# Bacteroides thetaiotaomicron BT_1350 (CDP-glucose 4,6-dehydratase)

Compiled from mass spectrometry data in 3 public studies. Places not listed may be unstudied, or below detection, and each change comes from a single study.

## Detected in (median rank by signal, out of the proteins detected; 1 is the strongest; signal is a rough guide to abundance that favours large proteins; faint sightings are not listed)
cultured cells [no. 670 of 2000 (3 studies, 570 to 680)]
cultured cells (Bacteroides thetaiotaomicron with Agathobacter rectalis) [no. 680 of 2000 (1 study)]

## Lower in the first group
rokA (glucokinase) deletion vs wild type [whole cells of Bacteroides thetaiotaomicron VPI-5482]: 1.9-fold (n=5)
rokA deletion in ppGpp0 background vs ppGpp0 alone [whole cells of Bacteroides thetaiotaomicron VPI-5482]: 1.7-fold (n=6)